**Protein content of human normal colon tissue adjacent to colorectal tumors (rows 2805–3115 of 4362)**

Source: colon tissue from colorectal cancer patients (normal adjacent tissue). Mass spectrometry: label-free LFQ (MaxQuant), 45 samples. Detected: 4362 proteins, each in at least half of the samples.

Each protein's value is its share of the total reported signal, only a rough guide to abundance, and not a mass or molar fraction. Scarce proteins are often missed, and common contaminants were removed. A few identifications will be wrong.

Gene	Protein name	Abundance (ppm)
COMMD4	COMM domain-containing protein 4	46
IL4I1	L-amino-acid oxidase	46
RAB13	Ras-related protein Rab-13	46
ME1	NADP-dependent malic enzyme	46
PLBD2	Putative phospholipase B-like 2	46
ACP2	Lysosomal acid phosphatase	46
BCS1L	Mitochondrial chaperone BCS1	46
LSM12	Protein LSM12	46
STAU1	Double-stranded RNA-binding protein Staufen homolog 1	46
POLR2A	DNA-directed RNA polymerase II subunit RPB1	45
RNF20	E3 ubiquitin-protein ligase BRE1A	45
FTO	Alpha-ketoglutarate-dependent dioxygenase FTO	45
PTPN11	Tyrosine-protein phosphatase non-receptor type 11	45
CIAO1	Probable cytosolic iron-sulfur protein assembly protein CIAO1	45
TXLNA	Alpha-taxilin	45
LGALS2	Galectin-2	45
EPB42	Protein 4.2	45
RP2	Protein XRP2	45
ALDH4A1	Delta-1-pyrroline-5-carboxylate dehydrogenase, mitochondrial	45
STK39	STE20/SPS1-related proline-alanine-rich protein kinase	45
RABEP2	Rab GTPase-binding effector protein 2	45
GOLT1B	Vesicle transport protein GOT1B	45
MMAA	Methylmalonic aciduria type A protein, mitochondrial	45
RMDN1	Regulator of microtubule dynamics protein 1	45
SKIC2	Superkiller complex protein 2	45
SUN1	SUN domain-containing protein 1	45
ERAP2	Endoplasmic reticulum aminopeptidase 2	45
BABAM2	BRISC and BRCA1-A complex member 2	45
MAP1S	Microtubule-associated protein 1S	45
CYP51A1	Lanosterol 14-alpha demethylase	45
MRPL21	Large ribosomal subunit protein bL21m	45
PLOD3	Multifunctional procollagen lysine hydroxylase and glycosyltransferase LH3	45
ELMO2	Engulfment and cell motility protein 2	45
ERC1	ELKS/Rab6-interacting/CAST family member 1	44
NECAP2	Adaptin ear-binding coat-associated protein 2	44
FNTA	Protein farnesyltransferase/geranylgeranyltransferase type-1 subunit alpha	44
SSH3	Protein phosphatase Slingshot homolog 3	44
PNKP	Bifunctional polynucleotide phosphatase/kinase	44
UQCC2	Ubiquinol-cytochrome c reductase complex assembly factor 2	44
DTNA	Dystrobrevin alpha	44
CYP2S1	Cytochrome P450 2S1	44
OTULINL	Inactive ubiquitin thioesterase OTULINL	44
PRXL2B	Prostamide/prostaglandin F synthase	44
TTC1	Tetratricopeptide repeat protein 1	44
EMC7	Endoplasmic reticulum membrane protein complex subunit 7	44
CENPV	Centromere protein V	44
VAC14	Protein VAC14 homolog	44
MRPL15	Large ribosomal subunit protein uL15m	44
CES3	Carboxylesterase 3	44
CA3	Carbonic anhydrase 3	44
MRPS9	Small ribosomal subunit protein uS9m	44
NRBP1	Nuclear receptor-binding protein	44
LMO7	LIM domain only protein 7	44
AGRN	Agrin	44
PPIC	Peptidyl-prolyl cis-trans isomerase C	44
SMAP1	Stromal membrane-associated protein 1	44
PSMG1	Proteasome assembly chaperone 1	44
WASHC5	WASH complex subunit 5	44
SH3GL1	Endophilin-A2	44
MRPL43	Large ribosomal subunit protein mL43	44
NPEPL1	Probable aminopeptidase NPEPL1	44
CDCP1	CUB domain-containing protein 1	44
PBRM1	Protein polybromo-1	44
PRPSAP1	Phosphoribosyl pyrophosphate synthase-associated protein 1	44
ZW10	Centromere/kinetochore protein zw10 homolog	44
APOO	MICOS complex subunit MIC26	44
C8B	Complement component C8 beta chain	44
CPSF1	Cleavage and polyadenylation specificity factor subunit 1	44
PYCR2	Pyrroline-5-carboxylate reductase 2	44
UFD1	Ubiquitin recognition factor in ER-associated degradation protein 1	44
ATXN2L	Ataxin-2-like protein	44
NDUFB1	NADH dehydrogenase [ubiquinone] 1 beta subcomplex subunit 1	44
LNPEP	Leucyl-cystinyl aminopeptidase	44
RRAGC/RRAGD	Ras-related GTP-binding protein C	43
ICAM1	Intercellular adhesion molecule 1	43
ABCB8	Mitochondrial potassium channel ATP-binding subunit	43
MRPL28	Large ribosomal subunit protein bL28m	43
C8A	Complement component C8 alpha chain	43
MRPS26	Small ribosomal subunit protein mS26	43
MRPL1	Large ribosomal subunit protein uL1m	43
MAIP1	m-AAA protease-interacting protein 1, mitochondrial	43
PIGT	GPI-anchor transamidase component PIGT	43
RSL1D1	Ribosomal L1 domain-containing protein 1	43
AMT	Aminomethyltransferase, mitochondrial	43
ARL3	ADP-ribosylation factor-like protein 3	43
HPR	Haptoglobin-related protein	43
RMDN2	Regulator of microtubule dynamics protein 2	43
PSIP1	PC4 and SFRS1-interacting protein	43
PPL	Periplakin	43
SUPV3L1	ATP-dependent RNA helicase SUPV3L1, mitochondrial	43
FARP1	FERM, ARHGEF and pleckstrin domain-containing protein 1	43
CDIPT	CDP-diacylglycerol--inositol 3-phosphatidyltransferase	43
SCLY	Selenocysteine lyase	43
MYO5C	Unconventional myosin-Vc	43
PAK1	Serine/threonine-protein kinase PAK 1	42
ARHGAP17	Rho GTPase-activating protein 17	42
ACAP2	Arf-GAP with coiled-coil, ANK repeat and PH domain-containing protein 2	42
CD38	ADP-ribosyl cyclase/cyclic ADP-ribose hydrolase 1	42
SRSF11	Serine/arginine-rich splicing factor 11	42
SORT1	Sortilin	42
MMS19	MMS19 nucleotide excision repair protein homolog	42
EIF2AK2	Interferon-induced, double-stranded RNA-activated protein kinase	42
SVIL	Supervillin	42
TOM1L2	TOM1-like protein 2	42
YTHDF3	YTH domain-containing family protein 3	42
TMEM176B	Transmembrane protein 176B	42
DLGAP4	Disks large-associated protein 4	42
KDSR	3-ketodihydrosphingosine reductase	42
FKBP15	FK506-binding protein 15	42
PTER	N-acetyltaurine hydrolase	42
CYP3A5	Cytochrome P450 3A5	42
SORBS3	Vinexin	42
RHEB	GTP-binding protein Rheb	42
STAMBP	STAM-binding protein	42
PPP1R2/PPP1R2B	Protein phosphatase inhibitor 2	42
SON	Protein SON	42
DOCK7	Dedicator of cytokinesis protein 7	42
CAMK1D	Calcium/calmodulin-dependent protein kinase type 1D	42
ARL6IP1	ADP-ribosylation factor-like protein 6-interacting protein 1	42
LIG3	DNA ligase 3	42
HLA-E	HLA class I histocompatibility antigen, alpha chain E	42
HKDC1	Hexokinase HKDC1	42
DDX60	Probable ATP-dependent RNA helicase DDX60	42
TACO1	Translational activator of cytochrome c oxidase 1	42
MARCHF5	E3 ubiquitin-protein ligase MARCHF5	42
ATE1	Arginyl-tRNA--protein transferase 1	42
DCTN3	Dynactin subunit 3	42
IRF4	Interferon regulatory factor 4	42
PIK3R4	Phosphoinositide 3-kinase regulatory subunit 4	42
PDP1	[Pyruvate dehydrogenase [acetyl-transferring]]-phosphatase 1, mitochondrial	42
ARHGEF7	Rho guanine nucleotide exchange factor 7	42
SMPD3	Sphingomyelin phosphodiesterase 3	42
RPL39P5/RPL39	Putative ribosomal protein eL39-like 5	42
COPS7A	COP9 signalosome complex subunit 7a	42
TBC1D23	TBC1 domain family member 23	42
MICOS13	MICOS complex subunit MIC13	42
FECH	Ferrochelatase, mitochondrial	41
MPZ	Myelin protein P0	41
STX5	Syntaxin-5	41
FHIT	Bis(5'-adenosyl)-triphosphatase	41
SLC25A22	Mitochondrial glutamate carrier 1	41
IRF2BP2	Interferon regulatory factor 2-binding protein 2	41
NMNAT1	Nicotinamide/nicotinic acid mononucleotide adenylyltransferase 1	41
PARP9	Protein mono-ADP-ribosyltransferase PARP9	41
NTPCR	Cancer-related nucleoside-triphosphatase	41
ADPRS	ADP-ribosylhydrolase ARH3	41
UBA7	Ubiquitin-like modifier-activating enzyme 7	41
TMEM70	Transmembrane protein 70, mitochondrial	41
RCN2	Reticulocalbin-2	41
MANBA	Beta-mannosidase	41
BAG3	BAG family molecular chaperone regulator 3	41
SCG2	Secretogranin-2	41
OSTC	Oligosaccharyltransferase complex subunit OSTC	41
ISYNA1	Inositol-3-phosphate synthase 1	41
ACOX3	Peroxisomal acyl-coenzyme A oxidase 3	41
AUH	Methylglutaconyl-CoA hydratase, mitochondrial	41
CSPG4	Chondroitin sulfate proteoglycan 4	41
EXOSC6	Exosome complex component MTR3	41
BCAS2	Pre-mRNA-splicing factor SPF27	41
EPS15	Epidermal growth factor receptor substrate 15	41
PHYKPL	5-phosphohydroxy-L-lysine phospho-lyase	41
LARP1	La-related protein 1	41
IFT25	Intraflagellar transport protein 25 homolog	41
GOSR2	Golgi SNAP receptor complex member 2	41
DOCK2	Dedicator of cytokinesis protein 2	41
BRCC3	Lys-63-specific deubiquitinase BRCC36	41
CRLF3	Cytokine receptor-like factor 3	41
MRPS35	Small ribosomal subunit protein mS35	41
KPNA1	Importin subunit alpha-5	41
HDDC3	Guanosine-3',5'-bis(diphosphate) 3'-pyrophosphohydrolase MESH1	41
CPE	Carboxypeptidase E	41
PPP1R14A	Protein phosphatase 1 regulatory subunit 14A	41
VPS50	Syndetin	41
SRRM2	Serine/arginine repetitive matrix protein 2	41
ATAD1	Outer mitochondrial transmembrane helix translocase	41
MRPL9	Large ribosomal subunit protein bL9m	40
CLPTM1L	Lipid scramblase CLPTM1L	40
AGA	N(4)-(beta-N-acetylglucosaminyl)-L-asparaginase	40
PTPRA	Receptor-type tyrosine-protein phosphatase alpha	40
SMAP2	Stromal membrane-associated protein 2	40
MMRN2	Multimerin-2	40
MRPL50	Large ribosomal subunit protein mL50	40
SERPINA7	Thyroxine-binding globulin	40
GOLPH3	Golgi phosphoprotein 3	40
GOLGA5	Golgin subfamily A member 5	40
CDKN2AIP	CDKN2A-interacting protein	40
PAWR	PRKC apoptosis WT1 regulator protein	40
ALCAM	CD166 antigen	40
FNBP1L	Formin-binding protein 1-like	40
IGFBP2	Insulin-like growth factor-binding protein 2	40
GSDMD	Gasdermin-D	40
PDE4DIP	Myomegalin	40
SEC24A	Protein transport protein Sec24A	40
LANCL2	LanC-like protein 2	40
PRCP	Lysosomal Pro-X carboxypeptidase	40
MMAB	Corrinoid adenosyltransferase MMAB	40
BCCIP	BRCA2 and CDKN1A-interacting protein	40
SIN3A	Paired amphipathic helix protein Sin3a	40
GAP43	Neuromodulin	40
EBNA1BP2	Probable rRNA-processing protein EBP2	40
DPM3	Dolichol-phosphate mannosyltransferase subunit 3	40
GZMA	Granzyme A	40
ARHGAP45	Rho GTPase-activating protein 45	40
FDFT1	Squalene synthase	40
NAA50	N-alpha-acetyltransferase 50	40
SNX15	Sorting nexin-15	40
CERS2	Ceramide synthase 2	40
CELF2	CUGBP Elav-like family member 2	40
NFKB2	Nuclear factor NF-kappa-B p100 subunit	40
NUMB	Protein numb homolog	40
CYP27A1	Sterol 26-hydroxylase, mitochondrial	40
ACAD8	Isobutyryl-CoA dehydrogenase, mitochondrial	40
OS9	Protein OS-9	40
CBX5	Chromobox protein homolog 5	40
TMT1B	Thiol S-methyltransferase TMT1B	40
RIC8A	Chaperone Ric-8A	40
MRPS5	Small ribosomal subunit protein uS5m	39
C6	Complement component C6	39
DHRS7B	Dehydrogenase/reductase SDR family member 7B	39
CALCOCO2	Calcium-binding and coiled-coil domain-containing protein 2	39
DNAJA3	DnaJ homolog subfamily A member 3, mitochondrial	39
BPNT2	Golgi-resident adenosine 3',5'-bisphosphate 3'-phosphatase	39
MRPL44	Large ribosomal subunit protein mL44	39
MCM3	DNA replication licensing factor MCM3	39
EIF2B5	Translation initiation factor eIF2B subunit epsilon	39
YBX3	Y-box-binding protein 3	39
DHRS1	Dehydrogenase/reductase SDR family member 1	39
YES1	Tyrosine-protein kinase Yes	39
KIAA1217	Sickle tail protein homolog	39
AP3S1	AP-3 complex subunit sigma-1	39
U2SURP	U2 snRNP-associated SURP motif-containing protein	39
ANKRD13A	Ankyrin repeat domain-containing protein 13A	39
NUP107	Nuclear pore complex protein Nup107	39
SEH1L	Nucleoporin SEH1	39
MCM2	DNA replication licensing factor MCM2	39
ALOX5	Polyunsaturated fatty acid 5-lipoxygenase	39
GSK3B	Glycogen synthase kinase-3 beta	39
TGFB1I1	Transforming growth factor beta-1-induced transcript 1 protein	39
ARMC10	Armadillo repeat-containing protein 10	39
MRPS25	Small ribosomal subunit protein mS25	39
ITIH5	Inter-alpha-trypsin inhibitor heavy chain H5	39
ARHGEF16	Rho guanine nucleotide exchange factor 16	39
CTBS	Di-N-acetylchitobiase	39
KPNA3	Importin subunit alpha-4	39
UFSP2	Ufm1-specific protease 2	39
SUMO1	Small ubiquitin-related modifier 1	39
TBXAS1	Thromboxane-A synthase	39
VPS16	Vacuolar protein sorting-associated protein 16 homolog	39
RAB5A	Ras-related protein Rab-5A	39
TUBGCP3	Gamma-tubulin complex component 3	39
NFU1	NFU1 iron-sulfur cluster scaffold homolog, mitochondrial	39
EFL1	Elongation factor-like GTPase 1	39
SLC35F6	Solute carrier family 35 member F6	39
AKT1	RAC-alpha serine/threonine-protein kinase	39
HAT1	Histone acetyltransferase type B catalytic subunit	39
GUK1	Guanylate kinase	39
CARS2	Probable cysteine--tRNA ligase, mitochondrial	39
PLEKHA6	Pleckstrin homology domain-containing family A member 6	39
KBTBD11	Kelch repeat and BTB domain-containing protein 11	39
RAD21	Double-strand-break repair protein rad21 homolog	39
DNMT1	DNA (cytosine-5)-methyltransferase 1	39
DFFA	DNA fragmentation factor subunit alpha	39
IL18	Interleukin-18	39
RABGAP1	Rab GTPase-activating protein 1	39
SCAMP3	Secretory carrier-associated membrane protein 3	39
VPS33A	Vacuolar protein sorting-associated protein 33A	39
PREB	Guanine nucleotide-exchange factor SEC12	39
B4GALT4	Beta-1,4-galactosyltransferase 4	38
ELAPOR1	Endosome/lysosome-associated apoptosis and autophagy regulator 1	38
DDX18	ATP-dependent RNA helicase DDX18	38
CPSF2	Cleavage and polyadenylation specificity factor subunit 2	38
SLC35B2	Adenosine 3'-phospho 5'-phosphosulfate transporter 1	38
HIP1R	Huntingtin-interacting protein 1-related protein	38
USH1C	Harmonin	38
SCAF4	SR-related and CTD-associated factor 4	38
MTCH1	Mitochondrial carrier homolog 1	38
L2HGDH	L-2-hydroxyglutarate dehydrogenase, mitochondrial	38
NCKAP1L	Nck-associated protein 1-like	38
SNCA	Alpha-synuclein	38
PFDN4	Prefoldin subunit 4	38
CTPS1	CTP synthase 1	38
IKBIP	Inhibitor of nuclear factor kappa-B kinase-interacting protein	38
MUC1	Mucin-1	38
CELA3A	Chymotrypsin-like elastase family member 3A	38
ADPGK	ADP-dependent glucokinase	38
FMNL1	Formin-like protein 1	38
PTPN9	Tyrosine-protein phosphatase non-receptor type 9	38
GPAA1	GPI-anchor transamidase component GPAA1	38
LEMD3	Inner nuclear membrane protein Man1	38
PRKG1	cGMP-dependent protein kinase 1	38
EMC3	ER membrane protein complex subunit 3	38
DUSP23	Dual specificity protein phosphatase 23	38
PDAP1	28 kDa heat- and acid-stable phosphoprotein	38
BIRC6	Dual E2 ubiquitin-conjugating enzyme/E3 ubiquitin-protein ligase BIRC6	38
PCSK1N	ProSAAS	38
PTK2B	Protein-tyrosine kinase 2-beta	38
POGLUT3	Protein O-glucosyltransferase 3	38
NUDT9	ADP-ribose pyrophosphatase, mitochondrial	38
IGHV5-51	Immunoglobulin heavy variable 5-51	38
C2CD5	C2 domain-containing protein 5	38
HBS1L	HBS1-like protein	38
VPS52	Vacuolar protein sorting-associated protein 52 homolog	38
RBM10	RNA-binding protein 10	38
TIGAR	Fructose-2,6-bisphosphatase TIGAR	38
RIGI	Antiviral innate immune response receptor RIG-I	38
PDK3	[Pyruvate dehydrogenase (acetyl-transferring)] kinase isozyme 3, mitochondrial	38
VPS4A	Vacuolar protein sorting-associated protein 4A	38
DGKA	Diacylglycerol kinase alpha	38
ZNF326	DBIRD complex subunit ZNF326	38
FN3KRP	Ketosamine-3-kinase	37
SRPRA	Signal recognition particle receptor subunit alpha	37